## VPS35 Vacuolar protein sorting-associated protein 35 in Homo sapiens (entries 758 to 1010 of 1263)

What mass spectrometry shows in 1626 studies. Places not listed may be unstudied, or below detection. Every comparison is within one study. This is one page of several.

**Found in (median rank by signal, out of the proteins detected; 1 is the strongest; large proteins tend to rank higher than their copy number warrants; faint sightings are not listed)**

• ocular surface  no. 630 of 1600 (1 study)
• SNU-387 cells  no. 1300 of 6300 (2 studies, 1100 to 1500)
• Mast97 cells  no. 1500 of 8700 (1 study)
• HCC1937 cells  no. 1000 of 4100 (1 study)
• right atrium  no. 1100 of 5200 (2 studies, 1100 to 1200)
• tonsil  no. 950 of 3600 (2 studies, 890 to 1000)
• femoral artery  no. 960 of 3600 (1 study)
• air-liquid interface bronchial epithelial cultures (Homo sapiens with Rhinovirus C)  no. 700 of 1900 (1 study)
• left ventricle  no. 1100 of 5000 (5 studies, 640 to 1600)
• mammary gland  no. 490 of 950 (1 study)
• bone marrow  no. 990 of 3800 (2 studies, 660 to 1300)
• gingiva  no. 610 of 1400 (1 study)
• AMO-1 cells  no. 1200 of 5300 (1 study)
• skin tumor  no. 1300 of 6500 (1 study)
• medial ganglionic eminence  no. 440 of 760 (1 study)
• muscle-tendon tissue  no. 880 of 3000 (1 study)
• intermediate monocytes  no. 1000 of 4100 (1 study)
• prostate cancer cells  no. 1400 of 7100 (3 studies, 680 to 1400)
• IMR-90 cells  no. 1400 of 7500 (1 study)
• lateral ganglionic eminence  no. 460 of 770 (1 study)
• NP/inner annulus fibrosus  no. 520 of 990 (1 study)
• Huh7 cells (Homo sapiens with Severe acute respiratory syndrome coronavirus 2)  no. 1300 of 5900 (2 studies, 1100 to 1500)
• HD-MB03 cells  no. 1100 of 4300 (2 studies, 1000 to 1200)
• left ventricle myocardium  no. 860 of 2700 (2 studies, 860 to 870)
• HFE145 cells  no. 810 of 2400 (1 study)
• ChiPS4 cells  no. 1000 of 3900 (1 study)
• upper respiratory tract swabs (Homo sapiens with Severe acute respiratory syndrome coronavirus 2)  no. 580 of 1200 (1 study)
• cerebellar cortex  no. 640 of 1500 (1 study)
• myocardium  no. 890 of 2800 (1 study)
• bile duct  no. 1100 of 4600 (1 study)
• nasal secretions  no. 620 of 1400 (1 study)
• stratum corneum  no. 1000 of 3500 (1 study)
• right ventricle myocardium  no. 870 of 2600 (1 study)
• SK-N-BE(2)-C cells  no. 1200 of 4700 (1 study)
• menstrual blood-derived mesenchymal stem cells  no. 610 of 1300 (1 study)
• lymph node  no. 770 of 2000 (1 study)
• glioblastoma stem cells  no. 940 of 2900 (2 studies, 510 to 1400)
• naive B cells  no. 990 of 3300 (2 studies, 760 to 1200)
• small intestine epithelium  no. 520 of 890 (1 study)
• HK-2 cells  no. 1200 of 4600 (2 studies, 650 to 1700)
• cartilage  no. 430 of 620 (1 study)
• seminal vesicle  no. 740 of 1800 (1 study)
• AC16 cells (Homo sapiens with Severe acute respiratory syndrome coronavirus 2)  no. 1200 of 4400 (1 study)
• HPB-ALL cells  no. 1000 of 3200 (1 study)
• cardiac organoids  no. 1300 of 5200 (2 studies, 1200 to 1300)
• LGG275 astrocytoma cells  no. 1300 of 5300 (1 study)
• MAST109 cells  no. 1600 of 8700 (1 study)
• motor cortex  no. 970 of 3000 (1 study)
• aortic smooth muscle cells  no. 1300 of 5300 (1 study)
• RH36 cells  no. 1200 of 4300 (1 study)
• spinal cord  no. 520 of 820 (1 study)
• oral squamous cell carcinoma tissue  no. 740 of 1700 (1 study)
• Huh-7 Lunet cells  no. 940 of 2700 (1 study)
• HEK293T cells (Homo sapiens with Human immunodeficiency virus 2)  no. 520 of 810 (1 study)
• H1944 cells  no. 940 of 2700 (1 study)
• MKN45 cells  no. 900 of 2400 (1 study)
• HepaRG cells  no. 860 of 2200 (3 studies, 470 to 900)
• hepatocytes  no. 1100 of 3500 (7 studies, 820 to 1400)
• 143B cells  no. 1200 of 4500 (1 study)
• spleen  no. 1000 of 3200 (1 study)
• KMS-34 cells  no. 1300 of 4700 (1 study)
• primary hepatocytes  no. 1300 of 4900 (3 studies, 1200 to 1300)
• myotubes  no. 940 of 2500 (3 studies, 450 to 950)
• hepatocyte spheroids  no. 1100 of 3200 (3 studies, 990 to 1100)
• dermal interstitial fluid  no. 670 of 1300 (1 study)
• sural nerve  no. 570 of 920 (1 study)
• NUGC-4 cells  no. 910 of 2300 (1 study)
• iPSC-derived skeletal muscle cells  no. 640 of 1200 (1 study)
• PEO1 cells  no. 1500 of 6300 (1 study)
• surgical drain fluid  no. 780 of 1700 (1 study)
• patient-derived glioblastoma cells  no. 1200 of 4100 (1 study)
• SK-N-SH cells (Homo sapiens with Severe acute respiratory syndrome coronavirus 2)  no. 1300 of 4600 (1 study)
• prefrontal cortex  no. 780 of 1600 (3 studies, 340 to 910)
• pancreatic ductal adenocarcinoma cells  no. 730 of 1400 (1 study)
• 1411H cells  no. 880 of 2100 (1 study)
• H1975 cells  no. 1100 of 3000 (1 study)
• NLF cells  no. 1200 of 3600 (1 study)
• HEL cells  no. 1400 of 5500 (1 study)
• SeAx cells  no. 1100 of 3500 (1 study)
• subplate  no. 560 of 830 (1 study)
• mural thrombus  no. 820 of 1700 (1 study)
• PANC-1 and stellate cell co-culture  no. 920 of 2200 (1 study)
• NBL-S cells  no. 1200 of 3900 (1 study)
• striatum  no. 580 of 840 (1 study)
• KCNR cells  no. 1900 of 8700 (1 study)
• interventricular septum  no. 1500 of 5400 (1 study)
• alveolar type 2 epithelial cells  no. 1000 of 2600 (1 study)
• amniotic fluid cells  no. 1100 of 2700 (1 study)
• tumor-associated macrophages  no. 1400 of 4700 (2 studies, 400 to 2500)
• BPH1 cells  no. 830 of 1600 (1 study)
• blood  no. 1200 of 3400 (1 study)
• ileal surface epithelium  no. 680 of 1100 (1 study)
• differentiated SH-SY5Y cells  no. 770 of 1300 (1 study)
• MO3.13 cells  no. 950 of 2000 (3 studies, 590 to 1100)
• MDA-MB-435 cells  no. 960 of 2000 (1 study)
• heart  no. 1100 of 2800 (5 studies, 710 to 1400)
• iPSC-derived cardiomyocyte differentiation culture  no. 1400 of 4400 (1 study)
• HCT-15 cells  no. 1700 of 5900 (2 studies, 580 to 2800)
• bile  no. 990 of 2000 (2 studies, 870 to 1100)
• luminal progenitor cells  no. 1700 of 5800 (1 study)
• IMR-32 cells  no. 1300 of 3200 (1 study)
• urine  no. 1100 of 2300 (1 study)
• NCM460 cells  no. 830 of 1300 (1 study)
• left atrial appendage  no. 1100 of 2200 (1 study)
• bronchoalveolar lavage fluid  no. 1000 of 2000 (3 studies, 810 to 1000)
• thyroid  no. 1000 of 1900 (3 studies, 630 to 1000)
• CuFi-5 cells  no. 1400 of 3700 (1 study)
• B cells  no. 1300 of 2900 (3 studies, 1200 to 1400)
• iPSC-derived neural stem cells  no. 930 of 1500 (1 study)
• iPSC-derived neural stem cells (Homo sapiens with Zika virus)  no. 960 of 1500 (1 study)
• appendix  no. 1100 of 2000 (1 study)
• Huh7 cells (Homo sapiens with Poliovirus)  no. 1100 of 1800 (1 study)
• SF188 cells  no. 1300 of 2800 (1 study)
• iPSC-derived neural stem cells (Homo sapiens with Dengue virus)  no. 980 of 1500 (1 study)
• bone marrow plasma cells  no. 1800 of 4900 (2 studies, 1200 to 2400)
• semen  no. 1100 of 1800 (1 study)
• intervertebral disc  no. 960 of 1400 (1 study)
• skeletal muscle fibers  no. 1200 of 2100 (4 studies, 1100 to 1400)
• AML blasts  no. 2000 of 5800 (2 studies, 460 to 3500)
• prostate tumor orthograft (Homo sapiens with Mus musculus)  no. 1400 of 3000 (1 study)
• Huh7 cells (Homo sapiens with Zika virus)  no. 1100 of 1800 (1 study)
• outer annulus fibrosus  no. 1000 of 1500 (1 study)
• skeletal muscle  no. 1300 of 2400 (13 studies, middle half 930 to 1400)
• breast cell lines  no. 1300 of 2300 (1 study)
• diffuse intrinsic pontine glioma cells  no. 1400 of 2600 (1 study)
• type 2 skeletal muscle fibers  no. 1200 of 1900 (1 study)
• MD55A3 cells  no. 2400 of 7700 (1 study)
• SCC-25 cells  no. 1600 of 3300 (1 study)
• type 1 skeletal muscle fibers  no. 1200 of 1900 (1 study)
• soleus muscle  no. 2000 of 4700 (2 studies, 1400 to 2600)
• OCI cells  no. 1700 of 2900 (1 study)
• OMM2.3 cells  no. 1800 of 3300 (1 study)
• HLE-B3 cells  no. 2200 of 4600 (1 study)
• melanoma tumor  no. 1800 of 2700 (1 study)
• pancreatic ductal adenocarcinoma xenograft (Homo sapiens with Mus musculus)  no. 1900 of 2800 (1 study)
• hippocampal graft (Homo sapiens with Mus musculus)  no. 3300 of 7600 (1 study)
• HSC-6 cells  no. 2200 of 3200 (1 study)
• intracellular in epithelial cells (Pseudomonas aeruginosa with Homo sapiens)  no. 2600 of 4200 (1 study)
• mammary xenograft tumor (Homo sapiens with Mus musculus)  no. 4500 of 8100 (1 study)

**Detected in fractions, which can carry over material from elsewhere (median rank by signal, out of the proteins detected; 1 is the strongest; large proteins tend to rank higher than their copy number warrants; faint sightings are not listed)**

• RT4 cells, amyloid fraction  no. 27 of 1300 (1 study)
• HT-1197 cells, amyloid fraction  no. 78 of 1500 (1 study)
• retina, lysis buffer extract  no. 140 of 4400 (1 study)
• K562 cells, lysosomes  no. 150 of 3700 (1 study)
• DiFi cells, extracellular nanoparticles  no. 90 of 1300 (1 study)
• LNCaP cells, extracellular vesicles  no. 200 of 3800 (1 study)
• retina, RIPA buffer extract  no. 220 of 4600 (1 study)
• fetal cortex cerebroids, insoluble extracellular matrix fraction  no. 170 of 2500 (1 study)
• iPSC-derived cortical neurons, insoluble fraction  no. 200 of 3200 (1 study)
• MDA-MB-231 cells, sheddome supernatant  no. 170 of 2100 (1 study)
• breast adipose tissue, extracellular vesicles  no. 190 of 2300 (1 study)
• HNSCC cell lines, culture medium  no. 220 of 3000 (1 study)
• bronchoalveolar lavage fluid, depleted of abundant proteins  no. 170 of 1700 (1 study)
• HEK293T cells, lysosomes  no. 230 of 2700 (1 study)
• foreskin fibroblasts, cytoplasm  no. 340 of 5900 (1 study)
• Caco-2 cells, extracellular vesicles  no. 180 of 1700 (1 study)
• neutrophils, cytosol  no. 170 of 1500 (1 study)
• K562 cells, NP-40-soluble fraction  no. 340 of 5400 (1 study)
• iPSC-derived motor neurons, synaptosomes  no. 270 of 3300 (1 study)
• engineered vascular tissue, ECM-enriched extract (guanidine)  no. 420 of 7800 (1 study)
• myoblasts, membranes  no. 270 of 3000 (1 study)
• SiHa cells, cytoplasm  no. 230 of 2200 (1 study)
• Capan-2 cells, culture medium  no. 120 of 560 (1 study)
• MHCC97L cells, extracellular vesicles  no. 200 of 1500 (1 study)
• JEG-3 cells, extracellular vesicles  no. 210 of 1600 (1 study)
• MIA PaCa-2 cells, membranes  no. 250 of 2300 (1 study)
• MIHA cells, extracellular vesicles  no. 220 of 1800 (1 study)
• pancreatic cancer cell lines, culture medium  no. 340 of 4100 (1 study)
• parietal cortex, extracellular matrix  no. 130 of 590 (1 study)
• substantia nigra pars compacta, neuromelanin granules  no. 180 of 1200 (1 study)
• cerebral cortex, synaptoneurosomes  no. 400 of 5400 (1 study)
• Huh7 cells, culture medium  no. 210 of 1400 (1 study)
• MOLM-14 cells, extracellular vesicles  no. 300 of 2800 (1 study)
• engineered vascular tissue, soluble extract  no. 510 of 8100 (1 study)
• MHCCLM3 cells, extracellular vesicles  no. 220 of 1500 (1 study)
• K562 cells, lysosomal insoluble fraction  no. 350 of 3600 (1 study)
• vascular smooth muscle cells, extracellular vesicles  no. 360 of 3900 (1 study)
• LS1034 cells, culture medium  no. 440 of 5700 (1 study)
• JEG-3 cells, extracellular vesicles (Homo sapiens with Zika virus)  no. 240 of 1600 (1 study)
• angular gyrus, Sarkosyl-soluble fraction  no. 380 of 4000 (1 study)
• MDS-L cells, nucleus  no. 290 of 2400 (1 study)
• fibroblasts, organelles  no. 500 of 6700 (1 study)
• HUVEC, culture medium  no. 340 of 3100 (1 study)
• fibroblasts, organelles (Homo sapiens with Murine respirovirus)  no. 520 of 6700 (1 study)
• cerebral cortex, microvessels  no. 500 of 6100 (1 study)
• virions (Human betaherpesvirus 5 with Homo sapiens)  no. 310 of 2300 (2 studies, 250 to 370)
• HEK293 cells, soluble fraction  no. 430 of 4300 (1 study)
• skin, cellular extract  no. 250 of 1500 (1 study)
• brain microvascular endothelial cells, extracellular vesicles (Homo sapiens with Escherichia coli)  no. 230 of 1200 (1 study)
• MOLM-13 cells, mitochondria  no. 300 of 2100 (1 study)
• HEK293F cells, cytoplasm  no. 510 of 5700 (1 study)
• IMR-90 cells, insoluble fraction  no. 580 of 7300 (1 study)
• keratinocytes, integrin adhesion complexes  no. 260 of 1500 (1 study)
• Expi293F cells, extracellular vesicles  no. 370 of 2900 (1 study)
• Jurkat cells, extracellular vesicles  no. 380 of 3100 (2 studies)
• cancer-associated fibroblasts, culture medium  no. 440 of 4100 (1 study)
• MIA PaCa-2 cells, culture medium  no. 350 of 2600 (2 studies, 300 to 400)
• white matter, extracellular vesicles  no. 410 of 3500 (1 study)
• spinal cord, synaptoneurosomes  no. 520 of 5500 (1 study)
• MDA-MB-468 cells, culture medium  no. 350 of 2400 (1 study)
• C-33 A cells, cytoplasm  no. 340 of 2300 (1 study)
• BEAS-2B cells, cytoplasm  no. 450 of 3800 (1 study)
• rhabdomyosarcoma cells, membranes  no. 490 of 4500 (1 study)
• LoVo cells, extracellular vesicles  no. 320 of 2000 (1 study)
• HEK293 cells, cytosol  no. 430 of 3500 (1 study)
• blood serum, depleted of abundant proteins  no. 260 of 1200 (1 study)
• colorectal cancer cell lines, culture medium  no. 480 of 4100 (1 study)
• AGS cells, extracellular vesicles (Homo sapiens with Helicobacter pylori)  no. 300 of 1600 (1 study)
• HepG2 cells, mitochondria  no. 310 of 1700 (1 study)
• fibroblasts, cytosol (Homo sapiens with Murine respirovirus)  no. 580 of 5900 (1 study)
• MRC-5 cells, membranes  no. 320 of 1800 (2 studies, 200 to 440)
• subventricular zone, extracellular matrix  no. 200 of 700 (1 study)
• brain microvascular endothelial cells, culture medium  no. 330 of 1700 (1 study)
• SK-BR-3 cells, membranes  no. 400 of 2500 (1 study)
• naive pluripotent stem cells, chromatin  no. 600 of 5600 (1 study)
• SW480 cells, extracellular vesicles  no. 360 of 2000 (1 study)
• HEK293T cells, gel filtration complex fractions  no. 320 of 1500 (1 study)
• HCT116 cells, extracellular vesicles  no. 350 of 1800 (1 study)
• fibroblasts, cytosol  no. 640 of 6100 (1 study)
• pancreatic stellate cells, culture medium  no. 380 of 2100 (1 study)
• SUIT-2 cells, culture medium  no. 360 of 1900 (1 study)
• MDA-MB-231 cells, culture medium  no. 430 of 2700 (3 studies, 320 to 450)
• retinal pigment epithelium, mitochondria-enriched fraction  no. 530 of 4100 (1 study)
• brain microvascular endothelial cells, extracellular vesicles  no. 330 of 1500 (3 studies, 130 to 340)
• T128 cells, cell surface  no. 440 of 2800 (1 study)
• brain white matter, myelin  no. 570 of 4600 (1 study)
• aorta, anion exchange late peak  no. 290 of 1200 (1 study)
• PANC-1 cells, extracellular vesicles  no. 430 of 2500 (1 study)
• MDA-MB-231 cells, cytosol  no. 550 of 4200 (1 study)
• hippocampus, lysis buffer extract  no. 560 of 4300 (1 study)
• HCT116 cells, cytoplasm  no. 460 of 3000 (2 studies, 240 to 690)
• IMR-90 cells, lysosomes  no. 310 of 1300 (1 study)
• COLO 205 cells, extracellular vesicles  no. 390 of 2100 (1 study)
• HEK293T cells, extracellular vesicles  no. 430 of 2500 (1 study)
• HT-29 cells, extracellular vesicles  no. 410 of 2300 (1 study)
• glioblastoma cells, culture medium  no. 410 of 2300 (2 studies, 400 to 430)
• kidney organoids, cellular fraction  no. 550 of 4100 (1 study)
• plasma cells, cell surface  no. 510 of 3500 (1 study)
• iPSC-derived cardiac fibroblast matrix, decellularized extracellular matrix  no. 660 of 5700 (1 study)
• PLB-985 cells, extracellular vesicles (Homo sapiens with Aspergillus fumigatus)  no. 340 of 1500 (1 study)
• lung cancer cell lines, culture medium  no. 560 of 4100 (1 study)
• fetal cortex cerebroids, cellular CHAPS-soluble fraction  no. 460 of 2700 (1 study)
• PLB-985 cells, extracellular vesicles  no. 340 of 1500 (1 study)
• trophectoderm stem cells, extracellular vesicles  no. 420 of 2300 (1 study)
• WI-26 fibroblasts, culture medium  no. 400 of 2000 (1 study)
• PC-3 cells, extracellular vesicles  no. 530 of 3600 (1 study)
• KM12L4a cells, culture medium  no. 470 of 2700 (1 study)
• breast fibroblasts, extracellular vesicles  no. 390 of 1900 (1 study)
• HIPEC cells, extracellular vesicles  no. 430 of 2200 (1 study)
• liver, microsomes  no. 560 of 3800 (1 study)
• BLaER1 cells, chromatin  no. 630 of 4800 (1 study)
• aorta, anion exchange early peak  no. 320 of 1200 (1 study)
• HEK293F cells, microsomes  no. 550 of 3500 (1 study)
• MCF10A cells, extracellular vesicles  no. 420 of 2100 (1 study)